== Glycine max GH18 domain-containing protein (LOC100777663) ==

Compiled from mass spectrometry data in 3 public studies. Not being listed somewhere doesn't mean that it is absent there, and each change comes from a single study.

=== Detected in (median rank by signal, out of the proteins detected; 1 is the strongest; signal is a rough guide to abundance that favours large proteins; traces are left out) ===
- seed | no. 650 of 3500 (1 study)
- tofu | no. 470 of 1300 (1 study)
- alternative protein food | no. 970 of 4300 (1 study)